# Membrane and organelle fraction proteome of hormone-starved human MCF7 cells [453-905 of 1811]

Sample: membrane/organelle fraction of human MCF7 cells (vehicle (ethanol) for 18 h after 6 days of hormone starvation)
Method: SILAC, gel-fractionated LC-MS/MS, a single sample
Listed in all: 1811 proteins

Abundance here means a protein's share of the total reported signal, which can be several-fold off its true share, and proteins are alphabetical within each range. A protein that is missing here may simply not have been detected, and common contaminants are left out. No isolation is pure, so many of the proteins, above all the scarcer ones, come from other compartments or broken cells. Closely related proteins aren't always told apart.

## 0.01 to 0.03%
symbol	known_location
ABAT	mitochondrion
ACADSB	mitochondrion
ACAT1	mitochondrion
ACOT13	cytoplasm and cytosol
ACTR3	cytoplasm and cytoskeleton
AHSA1	cytoplasm and cytosol
ALDH3A2	microsome membrane and endoplasmic reticulum
ALDH5A1	mitochondrion
ALDH7A1	cytoplasm and cytosol
ANXA5	
APOO	mitochondrion and secreted
APRT	cytoplasm
ARF1/ARF3	Golgi and synapse
ARHGAP1	cytoplasm
ARL8A	late endosome membrane and lysosome
ARL8B	late endosome membrane and lysosome
ARPC3	cytoplasm and cytoskeleton
ATP13A1	endoplasmic reticulum
BAX	mitochondrion and cytoplasm
BCAM	cell membrane
BCAT2	mitochondrion
BDH1	mitochondrion
BSG	melanosome and cell membrane
CALU	endoplasmic reticulum and Golgi
CAPN1	cytoplasm and cell membrane
CAPZA1	cytoplasm and cytoskeleton
CASK	nucleus and cytoplasm
CCT8	cytoplasm and cytoskeleton
CD276	membrane
CDC42	cell membrane and cytoplasm
CDH1	cell junction and adherens junction
CDIPT	endoplasmic reticulum and cell membrane
CLIC1	nucleus and cytoplasm
CLPX	mitochondrion
CNP	membrane and melanosome
COA3	mitochondrion
COPB1	cytoplasm and Golgi
CORO1B	cytoplasm and cytoskeleton
COX7A2L	mitochondrion
CPNE3	nucleus and cytoplasm
CPT2	mitochondrion
CRABP2	cytoplasm and endoplasmic reticulum
CRIP2	
CRYZ	cytoplasm
CSRP1	nucleus
CTNNB1	cytoplasm and nucleus
CTSA	lysosome
CYB5A	endoplasmic reticulum and microsome membrane
DAP3	mitochondrion
DBN1	cytoplasm and cell projection
DCAKD	
DECR2	peroxisome
DEK	nucleus
DHCR24	endoplasmic reticulum and Golgi
DHRS7	endoplasmic reticulum
DHTKD1	mitochondrion
DLG1	cell membrane and basolateral cell membrane
DNAJC5	cytoplasm and cytosol
DNM2	cytoplasm and cytoskeleton
DSP	cell junction and desmosome
DSTN	
DTYMK	
DYNC1I2	cytoplasm and cytoskeleton
DYNLL2/DYNLL1	cytoplasm and cytoskeleton
EDF1	cytoplasm and nucleus
EFHD1	mitochondrion
EIF2S1	cytoplasm and stress granule
EIF5B	cytoplasm
EMC1	endoplasmic reticulum
EMC4	endoplasmic reticulum
EMC7	endoplasmic reticulum
EMC8	endoplasmic reticulum
EMD	nucleus
ERO1A	endoplasmic reticulum and Golgi
ERP44	endoplasmic reticulum
EXOC3	cytoplasm and perinuclear region
FAM162A	mitochondrion
FDXR	mitochondrion
FIS1	mitochondrion and peroxisome
FKBP3	nucleus
FLOT2	cell membrane and membrane
G6PD	cytoplasm and cytosol
GAA	lysosome
GCN1	cytoplasm
GFM1	mitochondrion
GGH	secreted and extracellular space
GHITM	mitochondrion
GLB1	lysosome and cytoplasm
GLG1	Golgi and cytoplasm
GNAQ	cell membrane and Golgi
GNB1	
GNG12	cell membrane
GNS	lysosome
GUSB	lysosome
HACD3	endoplasmic reticulum
HDGFL3	nucleus
HDHD3	
HDHD5	
HEATR6	
HEXA	lysosome
HINT2	mitochondrion
HM13	endoplasmic reticulum and membrane
HMOX2	microsome membrane and endoplasmic reticulum
HNRNPA2B1	nucleus and nucleoplasm
HNRNPU	nucleus and chromosome
HP1BP3	nucleus and chromosome
HSD17B12	endoplasmic reticulum
HSDL2	peroxisome and mitochondrion
HTATIP2	cytoplasm
IDH3B	mitochondrion
IDH3G	mitochondrion
IGF1R	cell membrane
ISG15	cytoplasm and secreted
ISOC1	
IVD	mitochondrion
KPNB1	cytoplasm and nucleus
LAMTOR1	lysosome and late endosome membrane
LIN7C	cell membrane and basolateral cell membrane
LMAN1	endoplasmic reticulum and Golgi
MARCKSL1	cytoplasm and cytoskeleton
MBOAT7	endoplasmic reticulum
MCCC1	mitochondrion
MCTS1/MCTS2	cytoplasm
MMGT1	endoplasmic reticulum and Golgi
MOB1A	
MPDU1	membrane
MRPL11	mitochondrion
MRPL13	mitochondrion
MRPL15	mitochondrion
MRPL17	mitochondrion
MRPL19	mitochondrion
MRPL20	mitochondrion
MRPL41	mitochondrion
MRPL43	mitochondrion
MRPL46	mitochondrion
MRPL47	mitochondrion
MRPL48	mitochondrion
MRPL49	mitochondrion
MRPL58	mitochondrion
MRPL9	mitochondrion
MRPS16	mitochondrion
MRPS2	mitochondrion
MRPS22	mitochondrion
MRPS23	mitochondrion
MRPS25	mitochondrion
MRPS31	mitochondrion
MTDH	endoplasmic reticulum and nucleus
MTX2	mitochondrion
MYDGF	secreted and endoplasmic reticulum
NCAM2	cell membrane
NCSTN	membrane and cytoplasmic vesicle membrane
NDUFA10	mitochondrion
NDUFA3	mitochondrion
NDUFA5	mitochondrion
NDUFA6	mitochondrion
NDUFA7	mitochondrion
NDUFA8	mitochondrion
NDUFAF2	mitochondrion
NDUFB1	mitochondrion
NDUFB3	mitochondrion
NDUFB4	mitochondrion
NDUFB5	mitochondrion
NDUFC2/NDUFC2-KCTD14	mitochondrion
NDUFS4	mitochondrion
NDUFS5	mitochondrion
NDUFS6	mitochondrion
NDUFS7	mitochondrion
NDUFV1	mitochondrion
NIPSNAP2	mitochondrion
NOMO1/NOMO3/NOMO2	endoplasmic reticulum
NPM1	nucleus and nucleolus
NUCB1	Golgi and cytoplasm
OAT	mitochondrion
PA2G4	cytoplasm and nucleus
PARK7	cell membrane and cytoplasm
PAXX	nucleus and chromosome
PCBP2	nucleus and cytoplasm
PDCD10	cytoplasm and Golgi
PDCD6	endoplasmic reticulum and cytoplasmic vesicle
PEBP1	cytoplasm
PICALM	cell membrane and membrane
PLCB3	cytoplasm and membrane
PLIN3	lipid droplet and endosome membrane
PLOD3	rough endoplasmic reticulum and endoplasmic reticulum
PLS1	cytoplasm and cell projection
PNPT1	cytoplasm and mitochondrion
PPA2	mitochondrion
PPIF	mitochondrion
PRDX6	cytoplasm and lysosome
PREX1	cytoplasm and cytosol
PRXL2A	cytoplasm and secreted
PSMA5	cytoplasm and nucleus
PSMA7/PSMA8	cytoplasm and nucleus
PSME1	
PSME2	
PTCD3	mitochondrion
PTGES2	Golgi and cytoplasm
PTP4A2	cell membrane and early endosome
PTPN1	endoplasmic reticulum
PTPRF	membrane
PYCR1	mitochondrion
RAB1A	Golgi and endoplasmic reticulum
RAB22A	endosome membrane and cell membrane
RAB27B	membrane and late endosome
RAB35	cell membrane and membrane
RAB5A	cell membrane and early endosome membrane
RAP1A	cell membrane and cytoplasm
RAP2B	recycling endosome membrane
RCC1	nucleus and chromosome
RCC2	nucleus and nucleolus
RPA1	nucleus and pml body
RPA3	nucleus
RPL12	cytoplasm
RPL21	cytoplasm and cytosol
RPL22	cytoplasm
RPL23	cytoplasm
RPL23A	cytoplasm and nucleus
RPL24	cytoplasm
RPL26/RPL26L1	cytoplasm
RPL27	cytoplasm and cytosol
RPL27A	cytoplasm
RPL28	cytoplasm
RPL35	cytoplasm
RPL35A	cytoplasm
RPL4	cytoplasm
RPL6	cytoplasm and cytosol
RPL8	cytoplasm
RPL9	cytoplasm
RPLP0/RPLP0P6	nucleus and cytoplasm
RPS14	cytoplasm and nucleus
RPS15A	cytoplasm and nucleus
RPS16	cytoplasm and nucleus
RPS18	cytoplasm
RPS19	cytoplasm and nucleus
RPS2	cytoplasm and nucleus
RPS25	cytoplasm
RPS3	cytoplasm and nucleus
RPS3A	cytoplasm and nucleus
RPS7	cytoplasm and cytoskeleton
RPS8	cytoplasm and membrane
RRAS	cell membrane
RRAS2	cell membrane and Golgi
RUVBL1	nucleus and nucleoplasm
RUVBL2	nucleus and nucleoplasm
SAMM50	mitochondrion and cytoplasm
SCARB2	lysosome
SCIN	cytoplasm and cytoskeleton
SCO1	mitochondrion
SEC61A1/SEC61A2	endoplasmic reticulum
SEC61G	endoplasmic reticulum
SELENOT	endoplasmic reticulum
SEPTIN8	cytoplasm and cytoskeleton
SFXN2	mitochondrion
SGPL1	endoplasmic reticulum
SLC25A22/SLC25A18	mitochondrion
SLC25A4	mitochondrion and membrane
SLC35A4	mitochondrion
SLC44A2	cell membrane and mitochondrion
SLC6A14	membrane and apical cell membrane
SLC7A5	apical cell membrane and cell membrane
SMARCA5	nucleus and chromosome
SMC4	nucleus and cytoplasm
SNAP23	cell membrane and synapse
SOD2	mitochondrion
SPRYD4	
SPTLC1	endoplasmic reticulum
SSR1	endoplasmic reticulum
SSR4	endoplasmic reticulum
STIP1	cytoplasm and nucleus
STT3B	endoplasmic reticulum
SUB1	nucleus
SURF4	endoplasmic reticulum and Golgi
TACO1	mitochondrion
TARS2	mitochondrion
TBC1D10B	cytoplasm and cell membrane
TBRG4	mitochondrion
TIMM50	mitochondrion and nucleus
TIMM9	mitochondrion
TLN1	cell projection and ruffle membrane
TMED1	cell membrane and endoplasmic reticulum
TMED4	endoplasmic reticulum
TMED5	endoplasmic reticulum and Golgi
TMED7	endoplasmic reticulum and Golgi
TMEM126A	mitochondrion
TMEM214	endoplasmic reticulum
TMEM97	rough endoplasmic reticulum membrane and nucleus
TMPO	nucleus and cytoplasm
TOR1AIP1	nucleus
TPM3	cytoplasm and cytoskeleton
TPP1	lysosome and melanosome
TRIM28	nucleus
TXN	nucleus and cytoplasm
UBA1	cytoplasm and mitochondrion
UBE2V1/UBE2V2	nucleus
UGDH	
UNC45A	cytoplasm and perinuclear region
UQCRQ	mitochondrion
VAMP8	lysosome and early endosome membrane
VAT1	cytoplasm and mitochondrion
VMA21	endoplasmic reticulum and cytoplasmic vesicle
WDR1	cytoplasm and cytoskeleton
XPO1	cytoplasm and nucleus
YWHAB	cytoplasm and melanosome
YWHAG	cytoplasm and cytosol
YWHAH	
YWHAQ	cytoplasm

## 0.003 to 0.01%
symbol	known_location
ABCF1	cytoplasm and nucleus
ABHD12	endoplasmic reticulum
ACOX1	peroxisome
ACSF2	mitochondrion
ADAM10	cell membrane and Golgi
AIF1L	cytoplasm and cytoskeleton
AK4	mitochondrion
AP1G1	Golgi and cytoplasmic vesicle
ARHGDIA	cytoplasm
ARPC5	cytoplasm and cytoskeleton
ATIC	cytoplasm and cytosol
ATL3	endoplasmic reticulum
ATP5MJ	mitochondrion
ATP6V0D1	membrane and lysosome
ATPAF2	mitochondrion
BAG6	cytoplasm and cytosol
BRK1	cytoplasm and cytoskeleton
CA2	cytoplasm and cell membrane
CCT3	cytoplasm
CCT6A	cytoplasm
CD44	cell membrane and cell projection
CLPP	mitochondrion
CLPTM1	membrane
COQ5	mitochondrion
CSNK1A1	cytoplasm and cytoskeleton
CTSB	lysosome and melanosome
CUL4B/CUL4A	cytoplasm and nucleus
CYCS	mitochondrion
CYP51A1	endoplasmic reticulum and microsome membrane
DERL1	endoplasmic reticulum
DHRS2	mitochondrion and nucleus
DIAPH1	cell membrane and cell projection
DNAJB11	endoplasmic reticulum
EHD1	recycling endosome membrane and early endosome membrane
EIF2S2	cytoplasm and cytosol
EIF2S3/EIF2S3B	cytoplasm and cytosol
EIF5A/EIF5AL1/EIF5A2	cytoplasm and nucleus
ELOB	nucleus
ETFDH	mitochondrion
FAM3C	secreted and cytoplasmic vesicle
FUCA2	secreted
GAN	cytoplasm and cytoskeleton
GBA1	lysosome
GIPC1	cytoplasm and membrane
GOLGA2	Golgi and endoplasmic reticulum
GPI	cytoplasm and secreted
GSTM3	cytoplasm
H2AX	nucleus and chromosome
HARS2	mitochondrion
HIP1	cytoplasm and nucleus
HMGCL	mitochondrion and peroxisome
HMGN1	nucleus and cytoplasm
HPCAL1/HPCA/NCALD	membrane
HSCB	cytoplasm and mitochondrion
IBA57	mitochondrion
IER3IP1	endoplasmic reticulum
IPO5	cytoplasm and nucleus
IST1	cytoplasmic vesicle and cytoplasm
ITGAV	cell membrane and cell junction
KARS1	cytoplasm and cytosol
L2HGDH	mitochondrion
LAMTOR3	late endosome membrane
LDHA	cytoplasm
LPCAT1	endoplasmic reticulum and Golgi
LYPLA1	cytoplasm and cell membrane
MACROD1	nucleus
MACROH2A2	nucleus and chromosome
MAIP1	mitochondrion
MAN2A1	Golgi
MAP4	cytoplasm and cytoskeleton
MCUR1	mitochondrion
MRPL1	mitochondrion
MRPL16	mitochondrion
MRPL23	mitochondrion
MRPL24	mitochondrion
MRPL28	mitochondrion
MRPL38	mitochondrion
MRPL39	mitochondrion
MRPS14	mitochondrion
MRPS15	mitochondrion
MRPS26	mitochondrion
MRPS28	mitochondrion
MRPS6	mitochondrion
MRRF	mitochondrion
MTX1	membrane and mitochondrion
MUC1	apical cell membrane and secreted
MYO5C	
NAGLU	lysosome
NCL	nucleus and nucleolus
NDUFB8	mitochondrion
OCIAD1	endosome
PACSIN3	cytoplasm and cell membrane
PCYT1A	cytoplasm and cytosol
PDIA5	endoplasmic reticulum
PIGT	endoplasmic reticulum
PMPCA	mitochondrion
PMVK	cytoplasm and cytosol
POLDIP2	mitochondrion and nucleus
PPP1CB	cytoplasm and nucleus
PRKACA/PRKACB	cytoplasm and cell membrane
PSMB1	cytoplasm and nucleus
PSMB5	cytoplasm and nucleus
PSMB6	cytoplasm and nucleus
PTPMT1	mitochondrion
RABL3	
RER1	Golgi
RHOT2	mitochondrion
RMDN1	cytoplasm and cytoskeleton
RPL15	cytoplasm
RPL17	cytoplasm
RPL19	cytoplasm
RPL31	cytoplasm
RPL34	cytoplasm and cytosol
RPL36	cytoplasm and cytosol
RPL38	cytoplasm
RPS13	cytoplasm and nucleus
RPS26/RPS26P11	cytoplasm and cytosol
RPS6	cytoplasm and nucleus
SAR1B	endoplasmic reticulum and Golgi
SEC62	endoplasmic reticulum
SH3BGRL3	cytoplasm and cytosol
SH3GLB2	cytoplasm
SLC39A7	endoplasmic reticulum and Golgi
SLC44A1	cell membrane and mitochondrion
SLC7A2	cell membrane
SPR	cytoplasm
SRP9	cytoplasm
STAT1	cytoplasm and nucleus
SUPV3L1	nucleus and mitochondrion
TIMM44	mitochondrion
TM9SF3	membrane
TMA7	
TMCO1	endoplasmic reticulum and Golgi
TMEM70	mitochondrion
TOMM22	mitochondrion
TPD52	
TPT1	cytoplasm
TRMT10C	mitochondrion
UACA	nucleus and cytoplasm
UFL1	endoplasmic reticulum and cytoplasm
UMPS	
VAMP3	early endosome membrane and recycling endosome membrane
VMA12	cytoplasmic vesicle and copi-coated vesicle membrane
VMP1	endoplasmic reticulum and cell membrane
VTI1B	early endosome membrane and late endosome membrane
ZMPSTE24	endoplasmic reticulum and nucleus
ZNF185	cytoplasm and cytoskeleton